**ABHD10 – abhydrolase domain containing 10, Equus caballus**

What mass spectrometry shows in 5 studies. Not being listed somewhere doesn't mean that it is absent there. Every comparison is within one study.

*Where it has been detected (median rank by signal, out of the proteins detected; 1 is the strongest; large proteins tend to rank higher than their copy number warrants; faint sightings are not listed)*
• sperm  rank 85 of 180 (1 study)
• right atrium  rank 610 of 3900 (2 studies, 540 to 680)
• left ventricle  rank 610 of 3600 (2 studies, 440 to 770)
• right ventricle  rank 730 of 4600 (1 study)
• left atrium  rank 740 of 3100 (3 studies, 420 to 1100)
• myofibroblasts  rank 2100 of 3200 (1 study)